Title: Protein content of four human pancreatic ductal adenocarcinoma cell lines (PSN1, PANC1, Capan2, PSN1-TR), pooled [1-447 of 6262]

Whole-cell lysates were prepared from four human pancreatic ductal adenocarcinoma cell lines grown in culture and exposed for 24 hours to a small amount of DMSO, the solvent used for drugs in this study. PSN1-TR was derived from PSN1 to form an isogenic pair, one sensitive and one resistant to RAF and MEK inhibitors. All four lines carry KRAS mutations, the main reason these tumours resist drugs that target the RAS–RAF–MEK–ERK pathway. This page ranks proteins across all samples taken together.

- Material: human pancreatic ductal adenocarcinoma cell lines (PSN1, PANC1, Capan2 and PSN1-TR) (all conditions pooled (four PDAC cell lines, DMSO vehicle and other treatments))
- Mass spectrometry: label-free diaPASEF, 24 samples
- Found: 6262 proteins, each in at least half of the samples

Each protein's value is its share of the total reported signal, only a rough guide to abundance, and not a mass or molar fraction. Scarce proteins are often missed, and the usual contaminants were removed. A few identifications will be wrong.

- ACTB (Actin, cytoplasmic 1) — 1.2%
- TUFM (Elongation factor Tu, mitochondrial) — 1%
- TUBB (Tubulin beta chain) — 0.75%
- ATP5F1A (ATP synthase F(1) complex subunit alpha, mitochondrial) — 0.71%
- ACTN4 (Alpha-actinin-4) — 0.7%
- GAPDH (Glyceraldehyde-3-phosphate dehydrogenase) — 0.68%
- HSP90AB1 (Heat shock protein HSP 90-beta) — 0.62%
- PKM (Pyruvate kinase PKM) — 0.62%
- HNRNPA2B1 (Heterogeneous nuclear ribonucleoproteins A2/B1) — 0.6%
- EEF1A1/EEF1A1P5 (Elongation factor 1-alpha 1) — 0.59%
- ANXA2 (Annexin A2) — 0.52%
- H2BC15 (Histone H2B type 1-N) — 0.51%
- VIM (Vimentin) — 0.46%
- HNRNPA1 (Heterogeneous nuclear ribonucleoprotein A1) — 0.43%
- H4C1 (Histone H4) — 0.4%
- CFL1 (Cofilin-1) — 0.39%
- ANXA5 (Annexin A5) — 0.35%
- TUBA1C (Tubulin alpha-1C chain) — 0.35%
- FLNB (Filamin-B) — 0.33%
- HNRNPA3 (Heterogeneous nuclear ribonucleoprotein A3) — 0.33%
- H2AC7 (Histone H2A type 1-D) — 0.33%
- HSPD1 (60 kDa heat shock protein, mitochondrial) — 0.32%
- EEF1A2 (Elongation factor 1-alpha 2) — 0.32%
- TPI1 (Triosephosphate isomerase) — 0.32%
- NPM1 (Nucleophosmin) — 0.31%
- EEF2 (Elongation factor 2) — 0.31%
- ENO1 (Alpha-enolase) — 0.3%
- YWHAE (14-3-3 protein epsilon) — 0.3%
- HSPA5 (Endoplasmic reticulum chaperone BiP) — 0.29%
- ALDOA (Fructose-bisphosphate aldolase A) — 0.29%
- RPS8 (Small ribosomal subunit protein eS8) — 0.29%
- NME2 (Nucleoside diphosphate kinase B) — 0.29%
- PRDX6 (Peroxiredoxin-6) — 0.28%
- PYGB (Glycogen phosphorylase, brain form) — 0.28%
- LMNA (Prelamin-A/C) — 0.27%
- HSPA9 (Stress-70 protein, mitochondrial) — 0.27%
- LDHA (L-lactate dehydrogenase A chain) — 0.27%
- HSP90AA1 (Heat shock protein HSP 90-alpha) — 0.26%
- XRCC6 (X-ray repair cross-complementing protein 6) — 0.26%
- HSPA8 (Heat shock cognate 71 kDa protein) — 0.26%
- YWHAZ (14-3-3 protein zeta/delta) — 0.26%
- PTGES3 (Prostaglandin E synthase 3) — 0.26%
- RPL15 (Large ribosomal subunit protein eL15) — 0.26%
- PFN1 (Profilin-1) — 0.25%
- MYH9 (Myosin-9) — 0.25%
- ARHGDIA (Rho GDP-dissociation inhibitor 1) — 0.25%
- KRT8 (Keratin, type II cytoskeletal 8) — 0.24%
- H3-7 (Histone H3-7) — 0.24%
- PGK1 (Phosphoglycerate kinase 1) — 0.23%
- PRDX1 (Peroxiredoxin-1) — 0.23%
- FASN (Fatty acid synthase) — 0.22%
- P4HB (Protein disulfide-isomerase) — 0.22%
- PPIA (Peptidyl-prolyl cis-trans isomerase A) — 0.22%
- FLNA (Filamin-A) — 0.22%
- YWHAQ (14-3-3 protein theta) — 0.22%
- DDX39B (Spliceosome RNA helicase DDX39B) — 0.21%
- TAGLN2 (Transgelin-2) — 0.21%
- ATP5F1B (ATP synthase F(1) complex subunit beta, mitochondrial) — 0.2%
- TMSB4X (Thymosin beta-4) — 0.2%
- RPL5 (Large ribosomal subunit protein uL18) — 0.2%
- LGALS1 (Galectin-1) — 0.2%
- RPL10 (Large ribosomal subunit protein uL16) — 0.2%
- S100A10 (Protein S100-A10) — 0.19%
- RPL6 (Large ribosomal subunit protein eL6) — 0.19%
- ECHS1 (Enoyl-CoA hydratase, mitochondrial) — 0.18%
- RPL7 (Large ribosomal subunit protein uL30) — 0.18%
- CALM1/CALM2/CALM3 (Calmodulin-1) — 0.18%
- RPL32 (Large ribosomal subunit protein eL32) — 0.18%
- RPS15 (Small ribosomal subunit protein uS19) — 0.18%
- KRT18 (Keratin, type I cytoskeletal 18) — 0.17%
- EIF6 (Eukaryotic translation initiation factor 6) — 0.17%
- RPL3 (Large ribosomal subunit protein uL3) — 0.17%
- KRT19 (Keratin, type I cytoskeletal 19) — 0.17%
- CCT3 (T-complex protein 1 subunit gamma) — 0.17%
- GSTP1 (Glutathione S-transferase P) — 0.17%
- S100A4 (Protein S100-A4) — 0.17%
- IPO7 (Importin-7) — 0.16%
- SNRPB (Small nuclear ribonucleoprotein-associated proteins B and B') — 0.16%
- S100A11 (Protein S100-A11) — 0.16%
- HNRNPU (Heterogeneous nuclear ribonucleoprotein U) — 0.16%
- UBA1 (Ubiquitin-like modifier-activating enzyme 1) — 0.16%
- NASP (Nuclear autoantigenic sperm protein) — 0.16%
- NACA (Nascent polypeptide-associated complex subunit alpha, muscle-specific form) — 0.16%
- EEF1G (Elongation factor 1-gamma) — 0.16%
- HNRNPK (Heterogeneous nuclear ribonucleoprotein K) — 0.15%
- HSP90B1 (Endoplasmin) — 0.15%
- CCT4 (T-complex protein 1 subunit delta) — 0.15%
- CALR (Calreticulin) — 0.15%
- ANXA1 (Annexin A1) — 0.15%
- PTMA (Prothymosin alpha) — 0.15%
- NAP1L1 (Nucleosome assembly protein 1-like 1) — 0.15%
- EIF5A (Eukaryotic translation initiation factor 5A-1) — 0.15%
- RPLP0 (Large ribosomal subunit protein uL10) — 0.15%
- EMD (Emerin) — 0.15%
- PLIN3 (Perilipin-3) — 0.15%
- RPS4X (Small ribosomal subunit protein eS4, X isoform) — 0.15%
- ARF3 (ADP-ribosylation factor 3) — 0.15%
- HNRNPH1 (Heterogeneous nuclear ribonucleoprotein H) — 0.15%
- ILF3 (Interleukin enhancer-binding factor 3) — 0.15%
- SF1 (Splicing factor 1) — 0.15%
- PGAM1 (Phosphoglycerate mutase 1) — 0.15%
- HSPE1 (10 kDa heat shock protein, mitochondrial) — 0.15%
- GPI (Glucose-6-phosphate isomerase) — 0.14%
- TKT (Transketolase) — 0.14%
- DDX3X (ATP-dependent RNA helicase DDX3X) — 0.14%
- PDIA3 (Protein disulfide-isomerase A3) — 0.14%
- EIF3G (Eukaryotic translation initiation factor 3 subunit G) — 0.14%
- SFPQ (Splicing factor, proline- and glutamine-rich) — 0.14%
- RPS15A (Small ribosomal subunit protein uS8) — 0.14%
- EEF1B2 (Elongation factor 1-beta) — 0.14%
- TPD52L2 (Tumor protein D54) — 0.13%
- AHNAK (Neuroblast differentiation-associated protein AHNAK) — 0.13%
- MATR3 (Matrin-3) — 0.13%
- CD59 (CD59 glycoprotein) — 0.13%
- COX17 (Cytochrome c oxidase copper chaperone) — 0.13%
- PRDX2 (Peroxiredoxin-2) — 0.13%
- CSTB (Cystatin-B) — 0.13%
- PLEC (Plectin) — 0.13%
- CCT6A (T-complex protein 1 subunit zeta) — 0.13%
- S100A6 (Protein S100-A6) — 0.12%
- TGM2 (Protein-glutamine gamma-glutamyltransferase 2) — 0.12%
- HMGB1 (High mobility group protein B1) — 0.12%
- SET (Protein SET) — 0.12%
- HSPA1A/HSPA1B (Heat shock 70 kDa protein 1A) — 0.12%
- SRSF1 (Serine/arginine-rich splicing factor 1) — 0.12%
- MT2A (Metallothionein-2) — 0.12%
- ELAVL1 (ELAV-like protein 1) — 0.12%
- PRDX5 (Peroxiredoxin-5, mitochondrial) — 0.12%
- EIF4A1 (Eukaryotic initiation factor 4A-I) — 0.12%
- NONO (Non-POU domain-containing octamer-binding protein) — 0.12%
- SSB (Lupus La protein) — 0.12%
- HSPH1 (Heat shock protein 105 kDa) — 0.11%
- RPS17 (Small ribosomal subunit protein eS17) — 0.11%
- MDH2 (Malate dehydrogenase, mitochondrial) — 0.11%
- HNRNPDL (Heterogeneous nuclear ribonucleoprotein D-like) — 0.11%
- PRPF19 (Pre-mRNA-processing factor 19) — 0.11%
- GANAB (Neutral alpha-glucosidase AB) — 0.11%
- YBX1 (Y-box-binding protein 1) — 0.11%
- CCT2 (T-complex protein 1 subunit beta) — 0.11%
- PSMB5 (Proteasome subunit beta type-5) — 0.11%
- SEPTIN7 (Septin-7) — 0.11%
- RPS3A (Small ribosomal subunit protein eS1) — 0.11%
- RPL38 (Large ribosomal subunit protein eL38) — 0.11%
- SPTBN1 (Spectrin beta chain, non-erythrocytic 1) — 0.11%
- FARSB (Phenylalanine--tRNA ligase beta subunit) — 0.11%
- PA2G4 (Proliferation-associated protein 2G4) — 0.1%
- EZR (Ezrin) — 0.1%
- MDH1 (Malate dehydrogenase, cytoplasmic) — 0.1%
- MIF (Macrophage migration inhibitory factor) — 0.1%
- LGALS3 (Galectin-3) — 0.1%
- TPM3 (Tropomyosin alpha-3 chain) — 0.1%
- GART (Trifunctional purine biosynthetic protein adenosine-3) — 0.1%
- RPL7A (Large ribosomal subunit protein eL8) — 0.1%
- VCP (Transitional endoplasmic reticulum ATPase) — 0.1%
- RPS12 (Small ribosomal subunit protein eS12) — 0.1%
- PTBP1 (Polypyrimidine tract-binding protein 1) — 0.1%
- ARPC2 (Actin-related protein 2/3 complex subunit 2) — 0.099%
- HNRNPA0 (Heterogeneous nuclear ribonucleoprotein A0) — 0.097%
- AHCY (Adenosylhomocysteinase) — 0.097%
- AGR2 (Anterior gradient protein 2 homolog) — 0.096%
- PDIA6 (Protein disulfide-isomerase A6) — 0.096%
- SRSF3 (Serine/arginine-rich splicing factor 3) — 0.094%
- CALU (Calumenin) — 0.094%
- PEBP1 (Phosphatidylethanolamine-binding protein 1) — 0.093%
- RPS27 (Small ribosomal subunit protein eS27) — 0.092%
- SEC61A1 (Protein transport protein Sec61 subunit alpha isoform 1) — 0.092%
- HMGB2 (High mobility group protein B2) — 0.092%
- ACTR3 (Actin-related protein 3) — 0.091%
- CDC42 (Cell division control protein 42 homolog) — 0.09%
- CAP1 (Adenylyl cyclase-associated protein 1) — 0.09%
- WDR1 (WD repeat-containing protein 1) — 0.09%
- RPL23 (Large ribosomal subunit protein uL14) — 0.09%
- PPIB (Peptidyl-prolyl cis-trans isomerase B) — 0.089%
- CLTC (Clathrin heavy chain 1) — 0.089%
- FBL (rRNA 2'-O-methyltransferase fibrillarin) — 0.089%
- TMSB10 (Thymosin beta-10) — 0.088%
- PFKP (ATP-dependent 6-phosphofructokinase, platelet type) — 0.088%
- RCN1 (Reticulocalbin-1) — 0.088%
- SERBP1 (SERPINE1 mRNA-binding protein 1) — 0.087%
- KPNB1 (Importin subunit beta-1) — 0.087%
- SPTAN1 (Spectrin alpha chain, non-erythrocytic 1) — 0.086%
- RARS1 (Arginine--tRNA ligase, cytoplasmic) — 0.085%
- ACTBL2 (Beta-actin-like protein 2) — 0.085%
- OTUB1 (Ubiquitin thioesterase OTUB1) — 0.084%
- COPB1 (Coatomer subunit beta) — 0.084%
- ACTN1 (Alpha-actinin-1) — 0.083%
- PSMD11 (26S proteasome non-ATPase regulatory subunit 11) — 0.083%
- RAD23B (UV excision repair protein RAD23 homolog B) — 0.083%
- NCL (Nucleolin) — 0.082%
- NCKAP1L (Nck-associated protein 1-like) — 0.082%
- MSN (Moesin) — 0.082%
- SYNCRIP (Heterogeneous nuclear ribonucleoprotein Q) — 0.081%
- CD44 (CD44 antigen) — 0.08%
- GDI2 (Rab GDP dissociation inhibitor beta) — 0.08%
- RPL17 (Large ribosomal subunit protein uL22) — 0.08%
- IGFBP4 (Insulin-like growth factor-binding protein 4) — 0.079%
- PSMD2 (26S proteasome non-ATPase regulatory subunit 2) — 0.079%
- FKBP1A (Peptidyl-prolyl cis-trans isomerase FKBP1A) — 0.079%
- CTSB (Cathepsin B) — 0.079%
- ANXA11 (Annexin A11) — 0.078%
- SAR1A (Small COPII coat GTPase SAR1A) — 0.078%
- TUBB4B (Tubulin beta-4B chain) — 0.078%
- PPP2R1A (Serine/threonine-protein phosphatase 2A 65 kDa regulatory subunit A alpha isoform) — 0.078%
- BUB3 (Mitotic checkpoint protein BUB3) — 0.077%
- RPL8 (Large ribosomal subunit protein uL2) — 0.077%
- DNAJA1 (DnaJ homolog subfamily A member 1) — 0.077%
- STIP1 (Stress-induced-phosphoprotein 1) — 0.076%
- CRIP1 (Cysteine-rich protein 1) — 0.076%
- RHOA (Transforming protein RhoA) — 0.076%
- HYOU1 (Hypoxia up-regulated protein 1) — 0.075%
- ARL8B (ADP-ribosylation factor-like protein 8B) — 0.075%
- RPL10A (Large ribosomal subunit protein uL1) — 0.075%
- ESD (S-formylglutathione hydrolase) — 0.074%
- HNRNPM (Heterogeneous nuclear ribonucleoprotein M) — 0.073%
- TBCA (Tubulin-specific chaperone A) — 0.073%
- HNRNPR (Heterogeneous nuclear ribonucleoprotein R) — 0.073%
- HNRNPL (Heterogeneous nuclear ribonucleoprotein L) — 0.073%
- FUBP3 (Far upstream element-binding protein 3) — 0.072%
- STRAP (Serine-threonine kinase receptor-associated protein) — 0.072%
- PCBP2 (Poly(rC)-binding protein 2) — 0.072%
- RPL30 (Large ribosomal subunit protein eL30) — 0.072%
- DHX9 (ATP-dependent RNA helicase A) — 0.071%
- IMPDH2 (Inosine-5'-monophosphate dehydrogenase 2) — 0.071%
- HNRNPF (Heterogeneous nuclear ribonucleoprotein F) — 0.07%
- MYL6 (Myosin light polypeptide 6) — 0.07%
- PSMA2 (Proteasome subunit alpha type-2) — 0.07%
- RAB11B (Ras-related protein Rab-11B) — 0.07%
- UQCRH (Cytochrome b-c1 complex subunit 6, mitochondrial) — 0.07%
- PCNP (PEST proteolytic signal-containing nuclear protein) — 0.07%
- EIF3C (Eukaryotic translation initiation factor 3 subunit C) — 0.07%
- ATIC (Bifunctional purine biosynthesis protein ATIC) — 0.07%
- VAT1 (Synaptic vesicle membrane protein VAT-1 homolog) — 0.07%
- PRKDC (DNA-dependent protein kinase catalytic subunit) — 0.069%
- RPL21 (Large ribosomal subunit protein eL21) — 0.069%
- RPS7 (Small ribosomal subunit protein eS7) — 0.069%
- RPS5 (Small ribosomal subunit protein uS7) — 0.069%
- AK2 (Adenylate kinase 2, mitochondrial) — 0.068%
- PSMA7 (Proteasome subunit alpha type-7) — 0.068%
- PSMB1 (Proteasome subunit beta type-1) — 0.068%
- MAPRE1 (Microtubule-associated protein RP/EB family member 1) — 0.067%
- RPL27 (Large ribosomal subunit protein eL27) — 0.067%
- PSMD1 (26S proteasome non-ATPase regulatory subunit 1) — 0.067%
- STOML2 (Stomatin-like protein 2, mitochondrial) — 0.067%
- VDAC2 (Non-selective voltage-gated ion channel VDAC2) — 0.067%
- CLIC1 (Chloride intracellular channel protein 1) — 0.067%
- MTPN (Myotrophin) — 0.066%
- POR (NADPH--cytochrome P450 reductase) — 0.066%
- PSMC1 (26S proteasome regulatory subunit 4) — 0.066%
- SAR1B (Small COPII coat GTPase SAR1B) — 0.066%
- DBI (Acyl-CoA-binding protein) — 0.066%
- RAN (GTP-binding nuclear protein Ran) — 0.065%
- KHDRBS1 (KH domain-containing, RNA-binding, signal transduction-associated protein 1) — 0.065%
- SLC2A10 (Solute carrier family 2, facilitated glucose transporter member 10) — 0.065%
- XPO1 (Exportin-1) — 0.065%
- DYNC1H1 (Cytoplasmic dynein 1 heavy chain 1) — 0.065%
- VCL (Vinculin) — 0.065%
- RPS13 (Small ribosomal subunit protein uS15) — 0.065%
- CYCS (Cytochrome c) — 0.065%
- PABPC1 (Polyadenylate-binding protein 1) — 0.065%
- HNRNPD (Heterogeneous nuclear ribonucleoprotein D0) — 0.064%
- RPL18 (Large ribosomal subunit protein eL18) — 0.064%
- PSMC4 (26S proteasome regulatory subunit 6B) — 0.064%
- PSME1 (Proteasome activator complex subunit 1) — 0.063%
- EPRS1 (Bifunctional glutamate/proline--tRNA ligase) — 0.063%
- CCT8 (T-complex protein 1 subunit theta) — 0.063%
- PARK7 (Parkinson disease protein 7) — 0.063%
- CCT5 (T-complex protein 1 subunit epsilon) — 0.063%
- TXN (Thioredoxin) — 0.062%
- CCT7 (T-complex protein 1 subunit eta) — 0.062%
- RPL35A (Large ribosomal subunit protein eL33) — 0.062%
- CNDP2 (Cytosolic non-specific dipeptidase) — 0.062%
- CTSC (Dipeptidyl peptidase 1) — 0.062%
- RPL4 (Large ribosomal subunit protein uL4) — 0.062%
- MYL12B/MYL12A (Myosin regulatory light chain 12B) — 0.062%
- DSTN (Destrin) — 0.062%
- MYOF (Myoferlin) — 0.061%
- RPL19 (Large ribosomal subunit protein eL19) — 0.061%
- RPL13 (Large ribosomal subunit protein eL13) — 0.061%
- C1QBP (Complement component 1 Q subcomponent-binding protein, mitochondrial) — 0.061%
- RPS20 (Small ribosomal subunit protein uS10) — 0.061%
- DHX15 (ATP-dependent RNA helicase DHX15) — 0.061%
- S100A13 (Protein S100-A13) — 0.061%
- CAPNS1 (Calpain small subunit 1) — 0.061%
- RPS2 (Small ribosomal subunit protein uS5) — 0.06%
- DDT (D-dopachrome decarboxylase) — 0.06%
- FABP5 (Fatty acid-binding protein 5) — 0.06%
- ATP13A1 (Endoplasmic reticulum transmembrane helix translocase) — 0.06%
- CAPZA1 (F-actin-capping protein subunit alpha-1) — 0.06%
- RPS14 (Small ribosomal subunit protein uS11) — 0.06%
- RPN2 (Dolichyl-diphosphooligosaccharide--protein glycosyltransferase subunit 2) — 0.06%
- SND1 (Staphylococcal nuclease domain-containing protein 1) — 0.06%
- NUDC (Nuclear migration protein nudC) — 0.06%
- RAP1A (Ras-related protein Rap-1A) — 0.059%
- SLIRP (SRA stem-loop-interacting RNA-binding protein, mitochondrial) — 0.059%
- PPA1 (Inorganic pyrophosphatase) — 0.059%
- RNH1 (Ribonuclease inhibitor) — 0.059%
- RPS19 (Small ribosomal subunit protein eS19) — 0.059%
- EIF3J (Eukaryotic translation initiation factor 3 subunit J) — 0.059%
- VDAC1 (Non-selective voltage-gated ion channel VDAC1) — 0.059%
- SLC7A5 (Large neutral amino acids transporter small subunit 1) — 0.059%
- SERPINH1 (Serpin H1) — 0.059%
- RPS11 (Small ribosomal subunit protein uS17) — 0.058%
- MTHFD1 (C-1-tetrahydrofolate synthase, cytoplasmic) — 0.058%
- TUBB6 (Tubulin beta-6 chain) — 0.058%
- LRRC59 (Leucine-rich repeat-containing protein 59) — 0.058%
- LRPPRC (Leucine-rich PPR motif-containing protein, mitochondrial) — 0.058%
- PDIA4 (Protein disulfide-isomerase A4) — 0.058%
- API5 (Apoptosis inhibitor 5) — 0.058%
- NSFL1C (NSFL1 cofactor p47) — 0.058%
- SEPTIN9 (Septin-9) — 0.058%
- H2AZ2 (Histone H2A.V) — 0.057%
- FAF1 (FAS-associated factor 1) — 0.057%
- NT5C2 (Cytosolic purine 5'-nucleotidase) — 0.057%
- TARDBP (TAR DNA-binding protein 43) — 0.057%
- RAB1B (Ras-related protein Rab-1B) — 0.056%
- PNP (Purine nucleoside phosphorylase) — 0.056%
- H3C1/H3-3A/H3C15 (Histone H3.1) — 0.056%
- TRAP1 (Heat shock protein 75 kDa, mitochondrial) — 0.056%
- RPS6 (Small ribosomal subunit protein eS6) — 0.055%
- RTN4 (Reticulon-4) — 0.055%
- GOT1 (Aspartate aminotransferase, cytoplasmic) — 0.055%
- DDX17 (Probable ATP-dependent RNA helicase DDX17) — 0.055%
- RPS3 (Small ribosomal subunit protein uS3) — 0.055%
- PCNA (Proliferating cell nuclear antigen) — 0.054%
- GSN (Gelsolin) — 0.054%
- HADHB (Trifunctional enzyme subunit beta, mitochondrial) — 0.054%
- TPM4 (Tropomyosin alpha-4 chain) — 0.054%
- TLN1 (Talin-1) — 0.054%
- CANX (Calnexin) — 0.054%
- ANP32A (Acidic leucine-rich nuclear phosphoprotein 32 family member A) — 0.054%
- PRDX3 (Thioredoxin-dependent peroxide reductase, mitochondrial) — 0.054%
- UGDH (UDP-glucose 6-dehydrogenase) — 0.054%
- ACTN2 (Alpha-actinin-2) — 0.053%
- RPS27A (Ubiquitin-ribosomal protein eS31 fusion protein) — 0.053%
- FKBP3 (Peptidyl-prolyl cis-trans isomerase FKBP3) — 0.053%
- EEF1D (Elongation factor 1-delta) — 0.053%
- EIF4B (Eukaryotic translation initiation factor 4B) — 0.053%
- LMNB1 (Lamin-B1) — 0.053%
- EIF5 (Eukaryotic translation initiation factor 5) — 0.053%
- CRLF3 (Cytokine receptor-like factor 3) — 0.052%
- GLUD1 (Glutamate dehydrogenase 1, mitochondrial) — 0.052%
- HPCAL1 (Hippocalcin-like protein 1) — 0.052%
- AARS1 (Alanine--tRNA ligase, cytoplasmic) — 0.052%
- ARPC1B (Actin-related protein 2/3 complex subunit 1B) — 0.052%
- HDGF (Hepatoma-derived growth factor) — 0.052%
- NDUFAB1 (Acyl carrier protein, mitochondrial) — 0.052%
- NPEPPS (Puromycin-sensitive aminopeptidase) — 0.052%
- TUBA4A (Tubulin alpha-4A chain) — 0.052%
- YARS1 (Tyrosine--tRNA ligase, cytoplasmic) — 0.051%
- RBMX (RNA-binding motif protein, X chromosome) — 0.051%
- TALDO1 (Transaldolase) — 0.051%
- SLC25A5 (ADP/ATP translocase 2) — 0.051%
- EIF2S3 (Eukaryotic translation initiation factor 2 subunit 3) — 0.051%
- MAP4 (Microtubule-associated protein 4) — 0.05%
- PSMA6 (Proteasome subunit alpha type-6) — 0.05%
- ZNF574 (Zinc finger protein 574) — 0.05%
- SNRNP70 (U1 small nuclear ribonucleoprotein 70 kDa) — 0.05%
- PSME2 (Proteasome activator complex subunit 2) — 0.05%
- DYNLL1 (Dynein light chain 1, cytoplasmic) — 0.05%
- PRDX4 (Peroxiredoxin-4) — 0.05%
- UBE2L3 (Ubiquitin-conjugating enzyme E2 L3) — 0.049%
- ATOX1 (Copper transport protein ATOX1) — 0.049%
- CAND1 (Cullin-associated NEDD8-dissociated protein 1) — 0.049%
- TIAL1 (Nucleolysin TIAR) — 0.049%
- SH3BGRL3 (SH3 domain-binding glutamic acid-rich-like protein 3) — 0.049%
- STMN1 (Stathmin) — 0.049%
- HNRNPAB (Heterogeneous nuclear ribonucleoprotein A/B) — 0.049%
- NIN (Ninein) — 0.049%
- PFAS (Phosphoribosylformylglycinamidine synthase) — 0.049%
- IQGAP1 (Ras GTPase-activating-like protein IQGAP1) — 0.048%
- PARP1 (Poly [ADP-ribose] polymerase 1) — 0.048%
- KARS1 (Lysine--tRNA ligase) — 0.048%
- SRSF7 (Serine/arginine-rich splicing factor 7) — 0.048%
- PRDM10 (PR domain zinc finger protein 10) — 0.048%
- XRCC5 (X-ray repair cross-complementing protein 5) — 0.048%
- SF3B2 (Splicing factor 3B subunit 2) — 0.048%
- AKR1B1 (Aldo-keto reductase family 1 member B1) — 0.048%
- HNRNPC (Heterogeneous nuclear ribonucleoproteins C1/C2) — 0.048%
- RAVER1 (Ribonucleoprotein PTB-binding 1) — 0.048%
- RPS18 (Small ribosomal subunit protein uS13) — 0.047%
- RPS28 (Small ribosomal subunit protein eS28) — 0.047%
- DDX5 (Probable ATP-dependent RNA helicase DDX5) — 0.047%
- ACOT7 (Cytosolic acyl coenzyme A thioester hydrolase) — 0.047%
- EIF2S1 (Eukaryotic translation initiation factor 2 subunit 1) — 0.047%
- TXNRD1 (Thioredoxin reductase 1, cytoplasmic) — 0.047%
- HSD17B10 (3-hydroxyacyl-CoA dehydrogenase type-2) — 0.047%
- PAICS (Bifunctional phosphoribosylaminoimidazole carboxylase/phosphoribosylaminoimidazole succinocarboxamide synthetase) — 0.047%
- PLS3 (Plastin-3) — 0.047%
- ACLY (ATP-citrate synthase) — 0.047%
- SEC23A (Protein transport protein Sec23A) — 0.047%
- KIF20B (Kinesin-like protein KIF20B) — 0.046%
- DAZAP1 (DAZ-associated protein 1) — 0.046%
- ARF6 (ADP-ribosylation factor 6) — 0.046%
- MBD3 (Methyl-CpG-binding domain protein 3) — 0.046%
- PHGDH (D-3-phosphoglycerate dehydrogenase) — 0.046%
- RPS10 (Small ribosomal subunit protein eS10) — 0.046%
- HADHA (Trifunctional enzyme subunit alpha, mitochondrial) — 0.046%
- RPN1 (Dolichyl-diphosphooligosaccharide--protein glycosyltransferase subunit 1) — 0.046%
- SDHA (Succinate dehydrogenase [ubiquinone] flavoprotein subunit, mitochondrial) — 0.046%
- RPLP2 (Large ribosomal subunit protein P2) — 0.046%
- G3BP1 (Ras GTPase-activating protein-binding protein 1) — 0.046%
- SNRPD2 (Small nuclear ribonucleoprotein Sm D2) — 0.046%
- MAP2K2 (Dual specificity mitogen-activated protein kinase kinase 2) — 0.046%
- OAT (Ornithine aminotransferase, mitochondrial) — 0.046%
- EFTUD2 (116 kDa U5 small nuclear ribonucleoprotein component) — 0.045%
- RBBP7 (Histone-binding protein RBBP7) — 0.045%
- PSMC6 (26S proteasome regulatory subunit 10B) — 0.045%
- G6PD (Glucose-6-phosphate 1-dehydrogenase) — 0.045%
- PDCD6IP (Programmed cell death 6-interacting protein) — 0.045%
- EIF2B1 (Translation initiation factor eIF2B subunit alpha) — 0.044%
- PABPC4 (Polyadenylate-binding protein 4) — 0.044%
- SRPRB (Signal recognition particle receptor subunit beta) — 0.044%
- CTTN (Src substrate cortactin) — 0.044%
- MAT2A (S-adenosylmethionine synthase isoform type-2) — 0.044%
- RTCB (RNA-splicing ligase RtcB homolog) — 0.044%
- TCP1 (T-complex protein 1 subunit alpha) — 0.044%
- EIF4G2 (Eukaryotic translation initiation factor 4 gamma 2) — 0.044%
- VAPB (Vesicle-associated membrane protein-associated protein B/C) — 0.044%
- YBX3 (Y-box-binding protein 3) — 0.044%
- SRP9 (Signal recognition particle 9 kDa protein) — 0.043%
- COPA (Coatomer subunit alpha) — 0.043%
- HNRNPH2 (Heterogeneous nuclear ribonucleoprotein H2) — 0.043%
- PYGL (Glycogen phosphorylase, liver form) — 0.043%
- SRRM1 (Serine/arginine repetitive matrix protein 1) — 0.043%
- NUMA1 (Nuclear mitotic apparatus protein 1) — 0.043%
- RPL11 (Large ribosomal subunit protein uL5) — 0.043%
- EHD1 (EH domain-containing protein 1) — 0.043%
- DLD (Dihydrolipoyl dehydrogenase, mitochondrial) — 0.043%
- SNX6 (Sorting nexin-6) — 0.043%
- ALMS1 (Centrosome-associated protein ALMS1) — 0.043%
- CLEC12B (C-type lectin domain family 12 member B) — 0.043%
- MYBBP1A (Myb-binding protein 1A) — 0.043%
- ANXA4 (Annexin A4) — 0.043%
- CCDC81 (Coiled-coil domain-containing protein 81) — 0.043%
- RANBP1 (Ran-specific GTPase-activating protein) — 0.042%
- ARHGEF1 (Rho guanine nucleotide exchange factor 1) — 0.042%
- SNRPD1 (Small nuclear ribonucleoprotein Sm D1) — 0.042%
- NUP93 (Nuclear pore complex protein Nup93) — 0.042%
- ESF1 (ESF1 homolog) — 0.042%
- ANXA6 (Annexin A6) — 0.042%
- AHNAK2 (Protein AHNAK2) — 0.042%
- RPS9 (Small ribosomal subunit protein uS4) — 0.042%
- PSMC5 (26S proteasome regulatory subunit 8) — 0.042%
- TCERG1 (Transcription elongation regulator 1) — 0.042%
- GRPEL1 (GrpE protein homolog 1, mitochondrial) — 0.042%
- PSMD6 (26S proteasome non-ATPase regulatory subunit 6) — 0.041%
- EIF3M (Eukaryotic translation initiation factor 3 subunit M) — 0.041%

The most abundant proteins are the usual core of a cultured cell: cytoplasmic actin, tubulins, glycolytic enzymes such as GAPDH, PKM, ENO1 and ALDOA, chaperones of the HSP90 and HSP70 families, translation elongation factors and core histones. Both vimentin and the epithelial keratin 8 rank high, which fits a mixture of lines that differ in how epithelial or mesenchymal they are. Because four lines are combined, the ranking reflects their average and not any single line.